**Transmembrane 4 L six family member 1 (TM4SF1) in Equus caballus**

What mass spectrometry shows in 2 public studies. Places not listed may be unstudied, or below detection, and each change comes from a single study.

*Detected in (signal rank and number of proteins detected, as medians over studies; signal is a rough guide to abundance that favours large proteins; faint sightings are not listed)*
- superficial digital flexor tendon  #550 of 4600 (1 study)
- deep digital flexor tendon  #540 of 3900 (1 study)
- seminal plasma  #280 of 550 (1 study)
- common digital extensor tendon  #1300 of 3800 (1 study)

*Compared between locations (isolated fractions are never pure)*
- Equus caballus | deep digital flexor tendon vs common digital extensor tendon | 3.3-fold higher (n=19)
- Equus caballus | superficial digital flexor tendon vs common digital extensor tendon | 3.3-fold higher (n=19)